== Gut amino acids and biogenic amines in experienced Apis mellifera foragers compared with newly emerged workers ==

Experienced foragers are honeybee workers that had been foraging outside the hive for at least four days. Their pooled guts, with the crop removed, were compared with guts from workers on the day of emergence. Tryptophan is converted to kynurenine and serotonin, and tyrosine gives rise to tyramine and octopamine.

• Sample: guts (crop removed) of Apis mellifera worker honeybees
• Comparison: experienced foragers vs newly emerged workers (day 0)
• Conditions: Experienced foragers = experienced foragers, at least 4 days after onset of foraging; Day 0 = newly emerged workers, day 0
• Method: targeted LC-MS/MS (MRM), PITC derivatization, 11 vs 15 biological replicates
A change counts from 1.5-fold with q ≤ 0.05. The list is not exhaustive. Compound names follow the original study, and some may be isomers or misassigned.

Of 23 compounds tested, 2 were higher and 9 lower in “Experienced foragers” than in “Day 0”.

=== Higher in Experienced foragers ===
• Tyramine — 6.5x, 10/10 agree, q=6e-06
• Ornithine — 1.7x, 11/11 agree, q=0.001

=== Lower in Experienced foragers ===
• Kynurenine — 14x, 11/11 agree, q=2e-12
• Tryptophan — 5.1x, 11/11 agree, q=3e-13
• Glycine — 2x, 11/11 agree, q=2e-06
• Aspartic acid — 1.9x, 10/11 agree, q=0.0002
• Serine — 1.9x, 10/11 agree, q=3e-05
• Lysine — 1.9x, 10/11 agree, q=0.002
• Threonine — 1.8x, 10/11 agree, q=7e-05
• Isoleucine — 1.6x, 10/11 agree, q=0.004
• Methionine — 1.5x, 9/11 agree, q=0.003

Kynurenine falls more than any other compound, and tryptophan is also much lower. Several other amino acids, including glycine, aspartic acid, serine, lysine and threonine, are modestly reduced, while tyramine and ornithine are higher. Foragers differ from newly emerged bees in age, microbiota and diet all at once.